## Atg5 (Autophagy protein 5) in Rattus norvegicus [Q3MQ06]

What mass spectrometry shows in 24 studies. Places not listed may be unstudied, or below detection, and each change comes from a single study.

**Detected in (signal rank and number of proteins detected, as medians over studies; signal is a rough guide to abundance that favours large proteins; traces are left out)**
- INS-1E cells  rank 2800 of 10000 (1 study)
- frontal cortex  rank 2600 of 6700 (1 study)
- spinal cord  rank 2600 of 6200 (3 studies, 740 to 2800)
- liver  rank 2500 of 5600 (2 studies, 2300 to 2700)
- lateral septum  rank 2100 of 3800 (1 study)
- PC12 cells  rank 1800 of 2900 (2 studies, 1200 to 2500)
- NR8383 cells  rank 2800 of 6000 (1 study)
- prostate  rank 2300 of 3900 (1 study)
- brain  rank 2400 of 3900 (1 study)
- kidney tubules  rank 2900 of 5900 (1 study)
- glomerulus  rank 3200 of 6200 (1 study)
- heart primordium  rank 3400 of 7200 (1 study)
- primitive heart tube  rank 3500 of 7100 (1 study)
- cultured neuronal cells  rank 3300 of 6300 (1 study)
- medial amygdala  rank 3000 of 4500 (1 study)
- hippocampus  rank 3800 of 6800 (4 studies, 2300 to 4700)
- kidney  rank 4100 of 7600 (2 studies, 3200 to 5100)
- left ventricle  rank 3700 of 5400 (1 study)
- right atrium  rank 3900 of 5700 (1 study)
- left atrium  rank 3900 of 5600 (1 study)
- bone marrow mesenchymal stromal cells  rank 4800 of 7300 (1 study)

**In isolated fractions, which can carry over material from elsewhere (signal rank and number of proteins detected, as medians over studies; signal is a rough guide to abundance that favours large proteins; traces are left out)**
- INS-1E cells, cytoplasm  rank 1500 of 6800 (1 study)

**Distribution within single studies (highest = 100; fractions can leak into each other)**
- fractions of INS-1E cells: cytoplasm 100, whole 44, nucleus 10, membranes 9

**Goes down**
- ATG5 knockout vs wild type — rat PC12 cells (total cell lysate) — quantified only in Wild type (n=3)

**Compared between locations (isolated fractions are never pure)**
- cytoplasm vs total lysate — Rattus norvegicus INS-1E cells — 1.8× higher (n=3)
- membrane fraction vs total lysate — Rattus norvegicus INS-1E cells — 6.1× lower (n=3)
- nucleus vs total lysate — Rattus norvegicus INS-1E cells — 4.4× lower (n=3)